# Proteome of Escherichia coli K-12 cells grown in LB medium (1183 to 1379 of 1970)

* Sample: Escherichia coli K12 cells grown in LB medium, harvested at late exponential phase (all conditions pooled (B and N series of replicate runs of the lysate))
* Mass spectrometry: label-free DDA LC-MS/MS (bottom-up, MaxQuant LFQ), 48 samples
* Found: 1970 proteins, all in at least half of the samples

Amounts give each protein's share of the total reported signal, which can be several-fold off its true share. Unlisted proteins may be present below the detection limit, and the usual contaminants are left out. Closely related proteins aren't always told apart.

yjhU (Uncharacterized transcriptional regulator YjhU) [P39356]: 41 ppm, found in 46 of 48; frmR (Transcriptional repressor FrmR) [P0AAP3]: 41 ppm; ptsP (Phosphoenolpyruvate-dependent phosphotransferase system) [P37177]: 41 ppm, found in 42 of 48; cheB (Protein-glutamate methylesterase/protein-glutamine glutaminase) [P07330]: 41 ppm, found in 44 of 48; ggt (Glutathione hydrolase proenzyme) [P18956]: 41 ppm; rsd (Regulator of sigma D) [P0AFX4]: 41 ppm; nanY (2,7-anhydro-N-acetylneuraminate hydratase) [P39353]: 41 ppm, found in 43 of 48; pdxK (Pyridoxine/pyridoxal/pyridoxamine kinase) [P40191]: 40 ppm, found in 42 of 48; malK (Maltose/maltodextrin import ATP-binding protein MalK) [P68187]: 40 ppm, found in 44 of 48; fimA (Type-1 fimbrial protein, A chain) [P04128]: 40 ppm, found in 43 of 48; hisF (Imidazole glycerol phosphate synthase subunit HisF) [P60664]: 40 ppm, found in 42 of 48; coaA (Pantothenate kinase) [P0A6I3]: 40 ppm, found in 42 of 48; fadB (Fatty acid oxidation complex subunit alpha) [P21177]: 40 ppm, found in 45 of 48; atoA (Acetate CoA-transferase subunit beta) [P76459]: 40 ppm, found in 42 of 48; ribF (Bifunctional riboflavin kinase/FMN adenylyltransferase) [P0AG40]: 40 ppm, found in 42 of 48; ynjH (Uncharacterized protein YnjH) [P76227]: 40 ppm; gph (Phosphoglycolate phosphatase) [P32662]: 40 ppm, found in 47 of 48; wecE (dTDP-4-amino-4,6-dideoxygalactose transaminase) [P27833]: 40 ppm, found in 42 of 48; trkA (Trk system potassium uptake protein TrkA) [P0AGI8]: 40 ppm, found in 42 of 48; yciT (Uncharacterized HTH-type transcriptional regulator YciT) [P76034]: 40 ppm, found in 45 of 48; dinJ (Antitoxin DinJ) [Q47150]: 39 ppm; ydhS (Uncharacterized protein YdhS) [P77148]: 39 ppm, found in 43 of 48; yeiE (Uncharacterized HTH-type transcriptional regulator YeiE) [P0ACR4]: 39 ppm, found in 42 of 48; gsk (Guanosine-inosine kinase) [P0AEW6]: 39 ppm, found in 44 of 48; mnmG (tRNA uridine 5-carboxymethylaminomethyl modification enzyme MnmG) [P0A6U3]: 39 ppm, found in 43 of 48; cueO (Multicopper oxidase CueO) [P36649]: 39 ppm.
yagF (D-xylonate dehydratase YagF) [P77596]: 39 ppm, found in 42 of 48; rodZ (Cytoskeleton protein RodZ) [P27434]: 39 ppm; tsaD (tRNA N6-adenosine threonylcarbamoyltransferase) [P05852]: 39 ppm, found in 44 of 48; ispD (2-C-methyl-D-erythritol 4-phosphate cytidylyltransferase) [Q46893]: 39 ppm; sseB (Protein SseB) [P0AFZ1]: 39 ppm, found in 42 of 48; yigB (5-amino-6-(5-phospho-D-ribitylamino)uracil phosphatase YigB) [P0ADP0]: 38 ppm, found in 43 of 48; yebY (Uncharacterized protein YebY) [P64506]: 38 ppm; yeiG (S-formylglutathione hydrolase YeiG) [P33018]: 38 ppm, found in 42 of 48; yhaJ (Probable HTH-type transcriptional regulator YhaJ) [P67660]: 38 ppm, found in 42 of 48; hypE (Carbamoyl dehydratase HypE) [P24193]: 38 ppm, found in 42 of 48; sbcB (Exodeoxyribonuclease I) [P04995]: 38 ppm, found in 42 of 48; yieP (Uncharacterized HTH-type transcriptional regulator YieP) [P31475]: 38 ppm, found in 43 of 48; eutL (Bacterial microcompartment shell protein EutL) [P76541]: 38 ppm, found in 42 of 48; damX (Cell division protein DamX) [P11557]: 38 ppm; diaA (DnaA initiator-associating protein DiaA) [P66817]: 38 ppm, found in 42 of 48; cca (Multifunctional CCA protein) [P06961]: 37 ppm, found in 44 of 48; trmD (tRNA (guanine-N(1)-)-methyltransferase) [P0A873]: 37 ppm, found in 42 of 48; osmB (Osmotically-inducible lipoprotein B) [P0ADA7]: 37 ppm, found in 35 of 48; menC (o-succinylbenzoate synthase) [P29208]: 37 ppm, found in 42 of 48; exuR (Exu regulon transcriptional regulator) [P0ACL2]: 37 ppm, found in 43 of 48; garL (5-keto-4-deoxy-D-glucarate aldolase) [P23522]: 37 ppm, found in 44 of 48; xdhB (Putative xanthine dehydrogenase FAD-binding subunit XdhB) [Q46800]: 36 ppm; nanR (HTH-type transcriptional repressor NanR) [P0A8W0]: 36 ppm; eutB (Ethanolamine ammonia-lyase large subunit) [P0AEJ6]: 36 ppm, found in 43 of 48; ydiZ (Uncharacterized protein YdiZ) [P64479]: 36 ppm, found in 44 of 48; garD (Galactarate dehydratase (L-threo-forming)) [P39829]: 36 ppm, found in 41 of 48.
lysC (Lysine-sensitive aspartokinase 3) [P08660]: 36 ppm, found in 42 of 48; ompX (Outer membrane protein X) [P0A917]: 35 ppm, found in 37 of 48; nudJ (Phosphatase NudJ) [P0AEI6]: 35 ppm, found in 42 of 48; ldcA (Murein tetrapeptide carboxypeptidase) [P76008]: 35 ppm, found in 44 of 48; hflC (Modulator of FtsH protease HflC) [P0ABC3]: 35 ppm, found in 39 of 48; yibF (Uncharacterized GST-like protein YibF) [P0ACA1]: 35 ppm, found in 47 of 48; cmoA (Carboxy-S-adenosyl-L-methionine synthase) [P76290]: 35 ppm, found in 42 of 48; ispE (4-diphosphocytidyl-2-C-methyl-D-erythritol kinase) [P62615]: 35 ppm, found in 42 of 48; proW (Glycine betaine/proline betaine transport system permease protein ProW) [P14176]: 35 ppm, found in 26 of 48; yrdD (Uncharacterized protein YrdD) [P45771]: 35 ppm; alaA (Glutamate-pyruvate aminotransferase AlaA) [P0A959]: 35 ppm, found in 42 of 48; lysA (Diaminopimelate decarboxylase) [P00861]: 35 ppm, found in 42 of 48; hybD (Hydrogenase 2 maturation protease) [P37182]: 34 ppm; yqjI (Transcriptional regulator YqjI) [P64588]: 34 ppm, found in 42 of 48; gppA (Guanosine-5'-triphosphate,3'-diphosphate pyrophosphatase) [P25552]: 34 ppm, found in 42 of 48; araA (L-arabinose isomerase) [P08202]: 34 ppm, found in 42 of 48; parE (DNA topoisomerase 4 subunit B) [P20083]: 34 ppm, found in 42 of 48; cysG (Siroheme synthase) [P0AEA8]: 34 ppm, found in 44 of 48; ampC (Beta-lactamase) [P00811]: 34 ppm; lasT (Uncharacterized tRNA/rRNA methyltransferase LasT) [P37005]: 34 ppm, found in 42 of 48; yecJ (Uncharacterized protein YecJ) [P0AD10]: 34 ppm; yegS (Lipid kinase YegS) [P76407]: 34 ppm, found in 47 of 48; cmoB (tRNA U34 carboxymethyltransferase) [P76291]: 34 ppm, found in 42 of 48; coaD (Phosphopantetheine adenylyltransferase) [P0A6I6]: 34 ppm; wzzE (ECA polysaccharide chain length modulation protein) [P0AG00]: 34 ppm, found in 37 of 48; maa (Maltose O-acetyltransferase) [P77791]: 34 ppm.
slyX (Protein SlyX) [P0A8R4]: 34 ppm; yjiM (Putative dehydratase subunit YjiM) [P39384]: 34 ppm, found in 42 of 48; rlmG (Ribosomal RNA large subunit methyltransferase G) [P42596]: 34 ppm, found in 42 of 48; yafJ (Putative glutamine amidotransferase YafJ) [Q47147]: 34 ppm, found in 44 of 48; mglA (Galactose/methyl galactoside import ATP-binding protein MglA) [P0AAG8]: 33 ppm, found in 41 of 48; kdsC (3-deoxy-D-manno-octulosonate 8-phosphate phosphatase KdsC) [P0ABZ4]: 33 ppm; dicA (HTH-type transcriptional regulator DicA) [P06966]: 33 ppm; pdxY (Pyridoxal kinase PdxY) [P77150]: 33 ppm; yafC (Uncharacterized HTH-type transcriptional regulator YafC) [P30864]: 33 ppm, found in 42 of 48; ynfB (UPF0482 protein YnfB) [P76170]: 33 ppm, found in 31 of 48; pxpB (5-oxoprolinase subunit B) [P0AAV4]: 33 ppm, found in 47 of 48; fetA (Probable iron export ATP-binding protein FetA) [P77279]: 33 ppm, found in 46 of 48; murG (UDP-N-acetylglucosamine--N-acetylmuramyl-(pentapeptide) pyrophosphoryl-undecaprenol N-acetylglucosamine transferase) [P17443]: 32 ppm, found in 42 of 48; ybdR (Uncharacterized zinc-type alcohol dehydrogenase-like protein YbdR) [P77316]: 32 ppm, found in 43 of 48; cutC (PF03932 family protein CutC) [P67826]: 32 ppm, found in 43 of 48; ilvH (Acetolactate synthase isozyme 3 small subunit) [P00894]: 32 ppm, found in 42 of 48; ydjF (Uncharacterized HTH-type transcriptional regulator YdjF) [P77721]: 32 ppm, found in 42 of 48; zapG (Z-ring associated protein G) [P0ADW3]: 32 ppm; potA (Spermidine/putrescine import ATP-binding protein PotA) [P69874]: 32 ppm, found in 39 of 48; glnG (DNA-binding transcriptional regulator NtrC) [P0AFB8]: 32 ppm, found in 41 of 48; ybhG (UPF0194 membrane protein YbhG) [P75777]: 32 ppm, found in 47 of 48; ycjX (Ras-like GTPase YcjX) [P76046]: 32 ppm, found in 42 of 48; hisH (Imidazole glycerol phosphate synthase subunit HisH) [P60595]: 32 ppm; uvrD (DNA helicase II) [P03018]: 32 ppm, found in 42 of 48; murB (UDP-N-acetylenolpyruvoylglucosamine reductase) [P08373]: 32 ppm, found in 42 of 48; moaD (Molybdopterin synthase sulfur carrier subunit) [P30748]: 32 ppm, found in 47 of 48.
yjdI (Uncharacterized protein YjdI) [P0AF59]: 32 ppm; yjjA (Uncharacterized protein YjjA) [P18390]: 32 ppm; ygfM (Uncharacterized protein YgfM) [P64557]: 32 ppm, found in 44 of 48; ynjB (Protein YnjB) [P76223]: 32 ppm; artP (Arginine transport ATP-binding protein ArtP) [P0AAF6]: 32 ppm, found in 45 of 48; spoT (Bifunctional (p)ppGpp synthase/hydrolase SpoT) [P0AG24]: 32 ppm, found in 42 of 48; yecF (Uncharacterized protein YecF) [P0AD07]: 32 ppm, found in 47 of 48; rcsD (Phosphotransferase RcsD) [P39838]: 32 ppm, found in 37 of 48; hyaD (Hydrogenase 1 maturation protease) [P19930]: 31 ppm, found in 44 of 48; helD (DNA helicase IV) [P15038]: 31 ppm, found in 42 of 48; rffG (dTDP-glucose 4,6-dehydratase 2) [P27830]: 31 ppm, found in 42 of 48; rpoH (RNA polymerase sigma factor RpoH) [P0AGB3]: 31 ppm; nudF (ADP-ribose pyrophosphatase) [Q93K97]: 31 ppm, found in 42 of 48; iscR (HTH-type transcriptional regulator IscR) [P0AGK8]: 31 ppm, found in 47 of 48; folM (Dihydromonapterin reductase) [P0AFS3]: 31 ppm, found in 42 of 48; pcm (Protein-L-isoaspartate O-methyltransferase) [P0A7A5]: 31 ppm, found in 42 of 48; mlaB (Intermembrane phospholipid transport system binding protein MlaB) [P64602]: 31 ppm, found in 47 of 48; ugpQ (Glycerophosphodiester phosphodiesterase, cytoplasmic) [P10908]: 31 ppm, found in 42 of 48; dxr (1-deoxy-D-xylulose 5-phosphate reductoisomerase) [P45568]: 31 ppm, found in 42 of 48; yecM (Protein YecM) [P52007]: 31 ppm; tsaB (tRNA threonylcarbamoyladenosine biosynthesis protein TsaB) [P76256]: 31 ppm, found in 47 of 48; yafV (Omega-amidase YafV) [Q47679]: 30 ppm, found in 42 of 48; purD (Phosphoribosylamine--glycine ligase) [P15640]: 30 ppm, found in 42 of 48; metC (Cystathionine beta-lyase MetC) [P06721]: 30 ppm, found in 42 of 48; racR (DNA-binding transcriptional repressor RacR) [P76062]: 30 ppm; ykgE (Uncharacterized protein YkgE) [P77252]: 30 ppm, found in 43 of 48.
pyrD (Dihydroorotate dehydrogenase (quinone)) [P0A7E1]: 30 ppm; glgX (Glycogen debranching enzyme) [P15067]: 30 ppm, found in 42 of 48; cecR (HTH-type transcriptional dual regulator CecR) [P0ACU0]: 30 ppm, found in 40 of 48; ilvD (Dihydroxy-acid dehydratase) [P05791]: 29 ppm; purF (Amidophosphoribosyltransferase) [P0AG16]: 29 ppm, found in 47 of 48; thiB (Thiamine-binding periplasmic protein) [P31550]: 29 ppm; glcG (Protein GlcG) [P0AEQ1]: 29 ppm; yjjV (Uncharacterized metal-dependent hydrolase YjjV) [P39408]: 29 ppm; yajC (Sec translocon accessory complex subunit YajC) [P0ADZ7]: 29 ppm, found in 47 of 48; mtfA (Mlc titration factor A) [P76346]: 29 ppm, found in 42 of 48; rlmH (Ribosomal RNA large subunit methyltransferase H) [P0A8I8]: 29 ppm; yehS (Uncharacterized protein YehS) [P33355]: 29 ppm; dgoR (Galactonate operon transcriptional repressor) [P31460]: 29 ppm, found in 47 of 48; dnaA (Chromosomal replication initiator protein DnaA) [P03004]: 29 ppm, found in 46 of 48; hybA (Hydrogenase-2 operon protein HybA) [P0AAJ8]: 29 ppm; hyaE (Hydrogenase-1 operon protein HyaE) [P19931]: 29 ppm; manZ (PTS system mannose-specific EIID component) [P69805]: 29 ppm, found in 43 of 48; fsaB (Fructose-6-phosphate aldolase 2) [P32669]: 29 ppm, found in 41 of 48; yqcC (Uncharacterized protein YqcC) [Q46919]: 29 ppm; fliN (Flagellar motor switch protein FliN) [P15070]: 29 ppm, found in 47 of 48; tsaE (tRNA threonylcarbamoyladenosine biosynthesis protein TsaE) [P0AF67]: 28 ppm, found in 45 of 48; hisI (Histidine biosynthesis bifunctional protein HisIE) [P06989]: 28 ppm, found in 41 of 48; hflD (High frequency lysogenization protein HflD) [P25746]: 28 ppm, found in 46 of 48; prpD (2-methylcitrate dehydratase) [P77243]: 28 ppm, found in 41 of 48; ybeY (Endoribonuclease YbeY) [P0A898]: 28 ppm, found in 40 of 48; surE (5'/3'-nucleotidase SurE) [P0A840]: 28 ppm.
cnu (OriC-binding nucleoid-associated protein) [P64467]: 28 ppm; efeO (Iron uptake system component EfeO) [P0AB24]: 28 ppm; rluF (Dual-specificity RNA pseudouridine synthase RluF) [P32684]: 28 ppm; ynfG (Probable anaerobic dimethyl sulfoxide reductase chain YnfG) [P0AAJ1]: 28 ppm; rsmE (Ribosomal RNA small subunit methyltransferase E) [P0AGL7]: 28 ppm, found in 42 of 48; nfi (Endonuclease V) [P68739]: 27 ppm; nemA (N-ethylmaleimide reductase) [P77258]: 27 ppm; bamB (Outer membrane protein assembly factor BamB) [P77774]: 27 ppm, found in 37 of 48; cydB (Cytochrome bd-I ubiquinol oxidase subunit 2) [P0ABK2]: 27 ppm, found in 42 of 48; yeaH (UPF0229 protein YeaH) [P76235]: 27 ppm, found in 46 of 48; idi (Isopentenyl-diphosphate Delta-isomerase) [Q46822]: 27 ppm; menD (2-succinyl-5-enolpyruvyl-6-hydroxy-3-cyclohexene-1-carboxylate synthase) [P17109]: 27 ppm, found in 42 of 48; yahJ (Uncharacterized protein YahJ) [P77554]: 27 ppm, found in 43 of 48; dapF (Diaminopimelate epimerase) [P0A6K1]: 27 ppm, found in 42 of 48; proV (Glycine betaine/proline betaine transport system ATP-binding protein ProV) [P14175]: 27 ppm, found in 38 of 48; lsrG ((4S)-4-hydroxy-5-phosphonooxypentane-2,3-dione isomerase) [P64461]: 27 ppm; mepK (Peptidoglycan L,D-endopeptidase MepK) [P0AB06]: 27 ppm, found in 47 of 48; tsaC (Threonylcarbamoyl-AMP synthase) [P45748]: 27 ppm; fis (DNA-binding protein Fis) [P0A6R3]: 27 ppm, found in 43 of 48; ccp (Cytochrome c peroxidase Ccp) [P37197]: 27 ppm, found in 43 of 48; tatB (Sec-independent protein translocase protein TatB) [P69425]: 27 ppm; fucU (L-fucose mutarotase) [P0AEN8]: 27 ppm; yfcL (Uncharacterized protein YfcL) [P64540]: 26 ppm, found in 44 of 48; gadE (Transcriptional regulator GadE) [P63204]: 26 ppm; nsrR (HTH-type transcriptional repressor NsrR) [P0AF63]: 26 ppm, found in 45 of 48; ttcA (tRNA-cytidine(32) 2-sulfurtransferase) [P76055]: 26 ppm, found in 43 of 48.
yciA (Acyl-CoA thioester hydrolase YciA) [P0A8Z0]: 26 ppm, found in 46 of 48; mukF (Chromosome partition protein MukF) [P60293]: 26 ppm, found in 43 of 48; dnaX (DNA polymerase III subunit tau) [P06710]: 26 ppm, found in 40 of 48; fabR (HTH-type transcriptional repressor FabR) [B1XBX4]: 26 ppm, found in 42 of 48; hslR (Heat shock protein 15) [P0ACG8]: 26 ppm; rnt (Ribonuclease T) [P30014]: 26 ppm, found in 41 of 48; pstB (Phosphate import ATP-binding protein PstB) [P0AAH0]: 26 ppm, found in 41 of 48; amiC (N-acetylmuramoyl-L-alanine amidase AmiC) [P63883]: 26 ppm, found in 45 of 48; zraP (Signaling pathway modulator ZraP) [P0AAA9]: 26 ppm, found in 42 of 48; rlmN (Dual-specificity RNA methyltransferase RlmN) [P36979]: 26 ppm, found in 42 of 48; sdhE (FAD assembly factor SdhE) [P64559]: 26 ppm, found in 47 of 48; narP (Nitrate/nitrite response regulator protein NarP) [P31802]: 26 ppm, found in 44 of 48; rbn (Ribonuclease BN) [P0A8V0]: 25 ppm, found in 43 of 48; rimL (Ribosomal-protein-serine acetyltransferase) [P13857]: 25 ppm, found in 42 of 48; rlmF (Ribosomal RNA large subunit methyltransferase F) [P75782]: 25 ppm, found in 42 of 48.